## LOC100775181 (Eukaryotic translation initiation factor 3 subunit J), Glycine max

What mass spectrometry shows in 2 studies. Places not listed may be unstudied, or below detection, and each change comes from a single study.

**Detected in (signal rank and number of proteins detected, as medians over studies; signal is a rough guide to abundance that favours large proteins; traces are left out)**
* tempeh (microbial community with Glycine max) [no. 450 of 1100 (1 study)]
* alternative protein food [no. 1200 of 4300 (1 study)]
* tofu [no. 710 of 1300 (1 study)]